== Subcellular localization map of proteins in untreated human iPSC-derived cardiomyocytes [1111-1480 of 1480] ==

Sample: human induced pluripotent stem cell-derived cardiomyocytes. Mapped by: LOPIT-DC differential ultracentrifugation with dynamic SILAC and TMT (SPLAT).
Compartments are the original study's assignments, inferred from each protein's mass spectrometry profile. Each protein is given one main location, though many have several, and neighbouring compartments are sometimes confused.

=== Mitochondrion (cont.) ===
Stress-70 protein, mitochondrial (HSPA9); 60 kDa heat shock protein, mitochondrial (HSPD1); 10 kDa heat shock protein, mitochondrial (HSPE1); Isoleucine--tRNA ligase, mitochondrial (IARS2); Iron-sulfur cluster assembly factor IBA57, mitochondrial (IBA57); Isocitrate dehydrogenase [NADP], mitochondrial (IDH2); Isocitrate dehydrogenase [NAD] subunit alpha, mitochondrial (IDH3A); Isocitrate dehydrogenase [NAD] subunit beta, mitochondrial (IDH3B); Isocitrate dehydrogenase [NAD] subunit gamma, mitochondrial (IDH3G); Isochorismatase domain-containing protein 2 (ISOC2): UniProt's location: cytoplasm and nucleus; Isovaleryl-CoA dehydrogenase, mitochondrial (IVD); Alpha-ketoglutarate dehydrogenase component 4 (KGD4); L-2-hydroxyglutarate dehydrogenase, mitochondrial (L2HGDH); Leucine--tRNA ligase, mitochondrial (LARS2); Mitochondrial proton/calcium exchanger protein (LETM1).
Lon protease homolog, mitochondrial (LONP1); Leucine-rich PPR motif-containing protein, mitochondrial (LRPPRC); m-AAA protease-interacting protein 1, mitochondrial (MAIP1); Methylcrotonoyl-CoA carboxylase subunit alpha, mitochondrial (MCCC1); Methylcrotonoyl-CoA carboxylase beta chain, mitochondrial (MCCC2); Calcium uniporter protein, mitochondrial (MCU); Malate dehydrogenase, mitochondrial (MDH2); NAD-dependent malic enzyme, mitochondrial (ME2); Mitofusin-2 (MFN2); Glutathione S-transferase 3, mitochondrial (MGST3); MICOS complex subunit MIC13 (MICOS13); Malonyl-CoA decarboxylase, mitochondrial (MLYCD); Corrinoid adenosyltransferase MMAB (MMAB); Methylmalonyl-CoA mutase, mitochondrial (MMUT); Molybdenum cofactor biosynthesis protein 1 (MOCS1).
Mitochondrial pyruvate carrier 2 (MPC2); Large ribosomal subunit protein uL1m (MRPL1); Large ribosomal subunit protein uL10m (MRPL10); Large ribosomal subunit protein uL11m (MRPL11); Large ribosomal subunit protein bL12m (MRPL12); Large ribosomal subunit protein uL13m (MRPL13); Large ribosomal subunit protein uL15m (MRPL15); Large ribosomal subunit protein bL19m (MRPL19); Large ribosomal subunit protein uL22m (MRPL22); Large ribosomal subunit protein uL24m (MRPL24); Large ribosomal subunit protein bL27m (MRPL27); Large ribosomal subunit protein bL28m (MRPL28); Large ribosomal subunit protein mL37 (MRPL37); Large ribosomal subunit protein mL39 (MRPL39); Large ribosomal subunit protein mL41 (MRPL41).
Large ribosomal subunit protein mL42 (MRPL42); Large ribosomal subunit protein mL45 (MRPL45); Large ribosomal subunit protein mL46 (MRPL46); Large ribosomal subunit protein uL29m (MRPL47); Large ribosomal subunit protein mL48 (MRPL48); Large ribosomal subunit protein mL53 (MRPL53); Large ribosomal subunit protein mL62 (MRPL58); Small ribosomal subunit protein uS11m (MRPS11); Small ribosomal subunit protein uS12m (MRPS12); Small ribosomal subunit protein uS15m (MRPS15); Small ribosomal subunit protein bS16m (MRPS16); Small ribosomal subunit protein uS17m (MRPS17); Large ribosomal subunit protein mL66 (MRPS18A); Small ribosomal subunit protein uS2m (MRPS2); Small ribosomal subunit protein mS22 (MRPS22).
Small ribosomal subunit protein mS23 (MRPS23); Small ribosomal subunit protein mS25 (MRPS25); Small ribosomal subunit protein mS26 (MRPS26); Small ribosomal subunit protein mS27 (MRPS27); Small ribosomal subunit protein bS1m (MRPS28); Small ribosomal subunit protein mS31 (MRPS31); Small ribosomal subunit protein mS33 (MRPS33); Small ribosomal subunit protein mS35 (MRPS35); Small ribosomal subunit protein uS5m (MRPS5); Small ribosomal subunit protein bS6m (MRPS6); Small ribosomal subunit protein uS7m (MRPS7); Small ribosomal subunit protein uS9m (MRPS9); ATP synthase F(0) complex subunit a (MT-ATP6); ATP synthase F(0) complex subunit 8 (MT-ATP8); Cytochrome c oxidase subunit 2 (MT-CO2).
Mitochondrial carrier homolog 2 (MTCH2); Monofunctional C1-tetrahydrofolate synthase, mitochondrial (MTHFD1L); Translation initiation factor IF-2, mitochondrial (MTIF2); Metaxin-2 (MTX2); Metaxin-3 (MTX3); NAD kinase 2, mitochondrial (NADK2); Asparaginyl-tRNA synthetase (NARS2); NADH dehydrogenase [ubiquinone] 1 alpha subcomplex subunit 10, mitochondrial (NDUFA10); NADH dehydrogenase [ubiquinone] 1 alpha subcomplex subunit 12 (NDUFA12); NADH dehydrogenase [ubiquinone] 1 alpha subcomplex subunit 13 (NDUFA13); NADH dehydrogenase [ubiquinone] 1 alpha subcomplex subunit 2 (NDUFA2); NADH dehydrogenase [ubiquinone] 1 alpha subcomplex subunit 3 (NDUFA3); Cytochrome c oxidase subunit NDUFA4 (NDUFA4); NADH dehydrogenase [ubiquinone] 1 alpha subcomplex subunit 5 (NDUFA5); NADH dehydrogenase [ubiquinone] 1 alpha subcomplex subunit 6 (NDUFA6).
NADH dehydrogenase [ubiquinone] 1 alpha subcomplex subunit 7 (NDUFA7); NADH dehydrogenase [ubiquinone] 1 alpha subcomplex subunit 8 (NDUFA8); NADH dehydrogenase [ubiquinone] 1 alpha subcomplex subunit 9, mitochondrial (NDUFA9); Acyl carrier protein, mitochondrial (NDUFAB1); NADH dehydrogenase [ubiquinone] 1 alpha subcomplex assembly factor 2 (NDUFAF2); NADH dehydrogenase [ubiquinone] 1 alpha subcomplex assembly factor 4 (NDUFAF4); NADH dehydrogenase [ubiquinone] 1 beta subcomplex subunit 1 (NDUFB1); NADH dehydrogenase [ubiquinone] 1 beta subcomplex subunit 10 (NDUFB10); NADH dehydrogenase [ubiquinone] 1 beta subcomplex subunit 11, mitochondrial (NDUFB11); NADH dehydrogenase [ubiquinone] 1 beta subcomplex subunit 3 (NDUFB3); NADH dehydrogenase [ubiquinone] 1 beta subcomplex subunit 4 (NDUFB4); NADH dehydrogenase [ubiquinone] 1 beta subcomplex subunit 5, mitochondrial (NDUFB5); NADH dehydrogenase [ubiquinone] 1 beta subcomplex subunit 6 (NDUFB6); NADH dehydrogenase [ubiquinone] 1 beta subcomplex subunit 7 (NDUFB7); NADH dehydrogenase [ubiquinone] 1 beta subcomplex subunit 8, mitochondrial (NDUFB8).
NADH dehydrogenase [ubiquinone] 1 beta subcomplex subunit 9 (NDUFB9); NADH dehydrogenase [ubiquinone] 1 subunit C2 (NDUFC2); NADH-ubiquinone oxidoreductase 75 kDa subunit, mitochondrial (NDUFS1); NADH dehydrogenase [ubiquinone] iron-sulfur protein 2, mitochondrial (NDUFS2); NADH dehydrogenase [ubiquinone] iron-sulfur protein 3, mitochondrial (NDUFS3); NADH dehydrogenase [ubiquinone] iron-sulfur protein 4, mitochondrial (NDUFS4); NADH dehydrogenase [ubiquinone] iron-sulfur protein 5 (NDUFS5); NADH dehydrogenase [ubiquinone] iron-sulfur protein 7, mitochondrial (NDUFS7); NADH dehydrogenase [ubiquinone] iron-sulfur protein 8, mitochondrial (NDUFS8); NADH dehydrogenase [ubiquinone] flavoprotein 1, mitochondrial (NDUFV1); NADH dehydrogenase [ubiquinone] flavoprotein 2, mitochondrial (NDUFV2); NFU1 iron-sulfur cluster scaffold homolog, mitochondrial (NFU1); Protein NipSnap homolog 1 (NIPSNAP1); Protein NipSnap homolog 2 (NIPSNAP2); NAD(P) transhydrogenase, mitochondrial (NNT).
Iron-sulfur cluster transfer protein NUBPL (NUBPL); OCIA domain-containing protein 1 (OCIAD1): UniProt's location: endosome; 2-oxoglutarate dehydrogenase complex component E1 (OGDH); Dynamin-like GTPase OPA1, mitochondrial (OPA1); Oligophrenin-1 (OPHN1): UniProt's location: postsynapse and presynapse; Mitochondrial inner membrane protein OXA1L (OXA1L); Succinyl-CoA:3-ketoacid coenzyme A transferase 1, mitochondrial (OXCT1); Propionyl-CoA carboxylase alpha chain, mitochondrial (PCCA); Propionyl-CoA carboxylase beta chain, mitochondrial (PCCB); Pyruvate dehydrogenase E1 component subunit alpha, somatic form, mitochondrial (PDHA1); Pyruvate dehydrogenase E1 component subunit beta, mitochondrial (PDHB); Pyruvate dehydrogenase protein X component, mitochondrial (PDHX); [Pyruvate dehydrogenase (acetyl-transferring)] kinase isozyme 1, mitochondrial (PDK1); [Pyruvate dehydrogenase [acetyl-transferring]]-phosphatase 1, mitochondrial (PDP1); Pyruvate dehydrogenase phosphatase regulatory subunit, mitochondrial (PDPR).
Serine/threonine-protein phosphatase PGAM5, mitochondrial (PGAM5); Prohibitin 1 (PHB1); Prohibitin-2 (PHB2); Presequence protease, mitochondrial (PITRM1); Mitochondrial-processing peptidase subunit alpha (PMPCA); Mitochondrial-processing peptidase subunit beta (PMPCB); Probable thioesterase PNKD (PNKD); Polyribonucleotide nucleotidyltransferase 1, mitochondrial (PNPT1); Inorganic pyrophosphatase 2, mitochondrial (PPA2); Peptidyl-prolyl cis-trans isomerase F, mitochondrial (PPIF); Thioredoxin-dependent peroxide reductase, mitochondrial (PRDX3); Small ribosomal subunit protein mS39 (PTCD3); Prostaglandin E synthase 2 (PTGES2): UniProt's location: Golgi and cytoplasm; Ras-related protein Rab-24 (RAB24): UniProt's location: cytoplasm and cytosol; Retinol dehydrogenase 13 (RDH13).
Mitochondrial Rho GTPase 2 (RHOT2); Regulator of microtubule dynamics protein 1 (RMDN1): UniProt's location: cytoplasm and cytoskeleton; Regulator of microtubule dynamics protein 3 (RMDN3); NAD(P)H oxidoreductase RTN4IP1, mitochondrial (RTN4IP1); Sorting and assembly machinery component 50 homolog (SAMM50); Serine--tRNA ligase, mitochondrial (SARS2); Protein SCO1 homolog, mitochondrial (SCO1); Succinate dehydrogenase [ubiquinone] flavoprotein subunit, mitochondrial (SDHA); Succinate dehydrogenase [ubiquinone] iron-sulfur subunit, mitochondrial (SDHB); Epimerase family protein SDR39U1 (SDR39U1); Sideroflexin-1 (SFXN1); Serine hydroxymethyltransferase, mitochondrial (SHMT2); Tricarboxylate transport protein, mitochondrial (SLC25A1); Mitochondrial 2-oxoglutarate/malate carrier protein (SLC25A11); Electrogenic aspartate/glutamate antiporter SLC25A12, mitochondrial (SLC25A12).
Electrogenic aspartate/glutamate antiporter SLC25A13, mitochondrial (SLC25A13); Mitochondrial carnitine/acylcarnitine carrier protein (SLC25A20); Mitochondrial adenyl nucleotide antiporter SLC25A24 (SLC25A24); Solute carrier family 25 member 3 (SLC25A3); ADP/ATP translocase 1 (SLC25A4); ADP/ATP translocase 2 (SLC25A5); ADP/ATP translocase 3 (SLC25A6); SLC35A4 upstream open reading frame protein (SLC35A4); SRA stem-loop-interacting RNA-binding protein, mitochondrial (SLIRP); Superoxide dismutase [Mn], mitochondrial (SOD2); SPRY domain-containing protein 4 (SPRYD4); Single-stranded DNA-binding protein, mitochondrial (SSBP1); Stomatin-like protein 2, mitochondrial (STOML2); Succinate--CoA ligase [ADP-forming] subunit beta, mitochondrial (SUCLA2); Succinate--CoA ligase [ADP/GDP-forming] subunit alpha, mitochondrial (SUCLG1).
Succinate--CoA ligase [GDP-forming] subunit beta, mitochondrial (SUCLG2); Synaptojanin-2-binding protein (SYNJ2BP); Translational activator of cytochrome c oxidase 1 (TACO1); FAST kinase domain-containing protein 4 (TBRG4); Transcription factor A, mitochondrial (TFAM); Mitochondrial import inner membrane translocase subunit Tim10 (TIMM10); Mitochondrial import inner membrane translocase subunit Tim13 (TIMM13); Mitochondrial import inner membrane translocase subunit Tim17-B (TIMM17B); Mitochondrial import inner membrane translocase subunit Tim21 (TIMM21); Mitochondrial import inner membrane translocase subunit Tim23 (TIMM23); Mitochondrial import inner membrane translocase subunit TIM44 (TIMM44); Mitochondrial import inner membrane translocase subunit TIM50 (TIMM50); Mitochondrial import inner membrane translocase subunit Tim8 A (TIMM8A); Mitochondrial import inner membrane translocase subunit Tim8 B (TIMM8B); Mitochondrial import inner membrane translocase subunit Tim9 (TIMM9).
Transmembrane protein 11, mitochondrial (TMEM11); Transmembrane protein 126A (TMEM126A); Transmembrane protein 65 (TMEM65); Trimethyllysine dioxygenase, mitochondrial (TMLHE); Mitochondrial import receptor subunit TOM20 homolog (TOMM20); Mitochondrial import receptor subunit TOM40 homolog (TOMM40); Mitochondrial import receptor subunit TOM5 homolog (TOMM5); Mitochondrial import receptor subunit TOM7 homolog (TOMM7); Mitochondrial import receptor subunit TOM70 (TOMM70); Heat shock protein 75 kDa, mitochondrial (TRAP1); tRNA methyltransferase 10 homolog C (TRMT10C); Elongation factor Ts, mitochondrial (TSFM); Thiosulfate sulfurtransferase (TST); Tetratricopeptide repeat protein 19, mitochondrial (TTC19); Elongation factor Tu, mitochondrial (TUFM).
Thioredoxin, mitochondrial (TXN2); Ubiquinol-cytochrome c reductase complex assembly factor 1 (UQCC1); Cytochrome b-c1 complex subunit 9 (UQCR10); Cytochrome b-c1 complex subunit 7 (UQCRB); Cytochrome b-c1 complex subunit 1, mitochondrial (UQCRC1); Cytochrome b-c1 complex subunit 2, mitochondrial (UQCRC2); Cytochrome b-c1 complex subunit Rieske, mitochondrial (UQCRFS1); Cytochrome b-c1 complex subunit 6, mitochondrial (UQCRH); Cytochrome b-c1 complex subunit 8 (UQCRQ); Non-selective voltage-gated ion channel VDAC1 (VDAC1); Non-selective voltage-gated ion channel VDAC2 (VDAC2); Non-selective voltage-gated ion channel VDAC3 (VDAC3); Xaa-Pro aminopeptidase 3 (XPNPEP3); ATP-dependent zinc metalloprotease YME1L1 (YME1L1).

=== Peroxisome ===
ATP-binding cassette sub-family D member 3 (ABCD3); 3-ketoacyl-CoA thiolase, peroxisomal (ACAA1); Acyl-CoA dehydrogenase family member 11 (ACAD11); Acyl-CoA-binding domain-containing protein 5 (ACBD5); Acyl-coenzyme A thioesterase 8 (ACOT8); Peroxisomal acyl-coenzyme A oxidase 3 (ACOX3); Alkyldihydroxyacetonephosphate synthase, peroxisomal (AGPS); Catalase (CAT).
Peroxisomal 2,4-dienoyl-CoA reductase [(3E)-enoyl-CoA-producing] (DECR2); Dehydrogenase/reductase SDR family member 4 (DHRS4); Dihydroxyacetone phosphate acyltransferase (GNPAT); Peroxisomal multifunctional enzyme type 2 (HSD17B4); Peroxisomal membrane protein 11B (PEX11B); Peroxisomal membrane protein PEX14 (PEX14); Sterol carrier protein 2 (SCP2).

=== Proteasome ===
Proteasomal ubiquitin receptor ADRM1 (ADRM1); Aminoacyl tRNA synthase complex-interacting multifunctional protein 1 (AIMP1); ATR-interacting protein (ATRIP): UniProt's location: nucleus; T-complex protein 1 subunit beta (CCT2); T-complex protein 1 subunit gamma (CCT3); T-complex protein 1 subunit delta (CCT4); T-complex protein 1 subunit epsilon (CCT5); T-complex protein 1 subunit zeta (CCT6A); T-complex protein 1 subunit eta (CCT7); T-complex protein 1 subunit theta (CCT8).
Aspartate--tRNA ligase, cytoplasmic (DARS1); Dynactin subunit 2 (DCTN2); Proteasome adapter and scaffold protein ECM29 (ECPAS); Eukaryotic translation initiation factor 1A, Y-chromosomal (EIF1AY); Translation initiation factor eIF2B subunit beta (EIF2B2); Eukaryotic translation initiation factor 3 subunit A (EIF3A); Eukaryotic translation initiation factor 3 subunit B (EIF3B); Eukaryotic translation initiation factor 3 subunit F (EIF3F); Eukaryotic translation initiation factor 3 subunit G (EIF3G); Eukaryotic translation initiation factor 3 subunit H (EIF3H).
Eukaryotic translation initiation factor 3 subunit J (EIF3J); Eukaryotic translation initiation factor 3 subunit L (EIF3L); Bifunctional glutamate/proline--tRNA ligase (EPRS1); Isoleucine--tRNA ligase, cytoplasmic (IARS1); 28 kDa heat- and acid-stable phosphoprotein (PDAP1); Phosducin-like protein 3 (PDCL3); Ribose-phosphate pyrophosphokinase 1 (PRPS1); Proteasome subunit alpha type-1 (PSMA1); Proteasome subunit alpha type-2 (PSMA2); Proteasome subunit alpha type-3 (PSMA3).
Proteasome subunit alpha type-4 (PSMA4); Proteasome subunit alpha type-5 (PSMA5); Proteasome subunit alpha type-6 (PSMA6); Proteasome subunit alpha type-7 (PSMA7); Proteasome subunit beta type-1 (PSMB1); Proteasome subunit beta type-2 (PSMB2); Proteasome subunit beta type-3 (PSMB3); Proteasome subunit beta type-4 (PSMB4); Proteasome subunit beta type-5 (PSMB5); Proteasome subunit beta type-6 (PSMB6).
Proteasome subunit beta type-7 (PSMB7); 26S proteasome regulatory subunit 4 (PSMC1); 26S proteasome regulatory subunit 7 (PSMC2); 26S proteasome regulatory subunit 6A (PSMC3); 26S proteasome regulatory subunit 6B (PSMC4); 26S proteasome regulatory subunit 8 (PSMC5); 26S proteasome regulatory subunit 10B (PSMC6); 26S proteasome non-ATPase regulatory subunit 1 (PSMD1); 26S proteasome non-ATPase regulatory subunit 11 (PSMD11); 26S proteasome non-ATPase regulatory subunit 12 (PSMD12).
26S proteasome non-ATPase regulatory subunit 13 (PSMD13); 26S proteasome non-ATPase regulatory subunit 14 (PSMD14); 26S proteasome non-ATPase regulatory subunit 2 (PSMD2); 26S proteasome non-ATPase regulatory subunit 3 (PSMD3); 26S proteasome non-ATPase regulatory subunit 4 (PSMD4); 26S proteasome non-ATPase regulatory subunit 6 (PSMD6); 26S proteasome non-ATPase regulatory subunit 7 (PSMD7); 26S proteasome non-ATPase regulatory subunit 8 (PSMD8); Proteasome activator complex subunit 1 (PSME1); Proteasome activator complex subunit 2 (PSME2).
T-complex protein 1 subunit alpha (TCP1); Thioredoxin-like protein 1 (TXNL1); E3 ubiquitin-protein ligase UBR4 (UBR4); Ubiquitin carboxyl-terminal hydrolase isozyme L5 (UCHL5).

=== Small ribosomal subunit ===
ATP-binding cassette sub-family E member 1 (ABCE1); Alpha-centractin (ACTR1A); Aminoacyl tRNA synthase complex-interacting multifunctional protein 2 (AIMP2); eIF5-mimic protein 1 (BZW2); Multifunctional protein CAD (CAD); Dynactin subunit 1 (DCTN1); Dynactin subunit 3 (DCTN3); Dynactin subunit 5 (DCTN5); Probable ATP-dependent RNA helicase DDX23 (DDX23): UniProt's location: nucleus and chromosome.
Cytoplasmic dynein 1 heavy chain 1 (DYNC1H1); Cytoplasmic dynein 1 intermediate chain 2 (DYNC1I2); Eukaryotic translation elongation factor 1 epsilon-1 (EEF1E1); Elongation factor 1-gamma (EEF1G); Eukaryotic translation initiation factor 2 subunit 1 (EIF2S1); Eukaryotic translation initiation factor 2 subunit 2 (EIF2S2); Eukaryotic translation initiation factor 2 subunit 3 (EIF2S3); Eukaryotic translation initiation factor 3 subunit D (EIF3D); Eukaryotic translation initiation factor 3 subunit E (EIF3E).
Eukaryotic translation initiation factor 3 subunit I (EIF3I); Eukaryotic translation initiation factor 3 subunit K (EIF3K); Eukaryotic translation initiation factor 3 subunit M (EIF3M); Eukaryotic translation initiation factor 4B (EIF4B); Alpha-internexin (INA); Lysine--tRNA ligase (KARS1); Leucine-rich repeat-containing protein 47 (LRRC47); Microtubule-associated protein 1B (MAP1B); Methionine--tRNA ligase, cytoplasmic (MARS1).
Nestin (NES); Deubiquitinase OTUD6B (OTUD6B); Pre-mRNA-processing-splicing factor 8 (PRPF8): UniProt's location: nucleus; Phosphoribosyl pyrophosphate synthase-associated protein 2 (PRPSAP2); Partner of Y14 and mago (PYM1); Small ribosomal subunit protein RACK1 (RACK1); Arginine--tRNA ligase, cytoplasmic (RARS1); Small ribosomal subunit protein eS10 (RPS10); Small ribosomal subunit protein uS17 (RPS11).
Small ribosomal subunit protein eS12 (RPS12); Small ribosomal subunit protein uS15 (RPS13); Small ribosomal subunit protein uS11 (RPS14); Small ribosomal subunit protein uS19 (RPS15); Small ribosomal subunit protein uS8 (RPS15A); Small ribosomal subunit protein uS9 (RPS16); Small ribosomal subunit protein eS17 (RPS17); Small ribosomal subunit protein uS13 (RPS18); Small ribosomal subunit protein eS19 (RPS19).
Small ribosomal subunit protein uS5 (RPS2); Small ribosomal subunit protein uS10 (RPS20); Small ribosomal subunit protein uS12 (RPS23); Small ribosomal subunit protein eS24 (RPS24); Small ribosomal subunit protein eS25 (RPS25); Small ribosomal subunit protein eS26 (RPS26); Small ribosomal subunit protein eS27 (RPS27); Ribosomal protein eS27-like (RPS27L); Small ribosomal subunit protein uS3 (RPS3).
Small ribosomal subunit protein eS1 (RPS3A); Small ribosomal subunit protein eS4, X isoform (RPS4X); Small ribosomal subunit protein uS7 (RPS5); Small ribosomal subunit protein eS6 (RPS6); Small ribosomal subunit protein eS7 (RPS7); Small ribosomal subunit protein eS8 (RPS8); Small ribosomal subunit protein uS4 (RPS9); Small ribosomal subunit protein uS2 (RPSA); U4/U6.U5 tri-snRNP-associated protein 1 (SART1): UniProt's location: nucleus.
Splicing factor 3B subunit 2 (SF3B2): UniProt's location: nucleus; Serine/arginine-rich splicing factor 5 (SRSF5): UniProt's location: nucleus; Activating signal cointegrator 1 (TRIP4); Vimentin (VIM).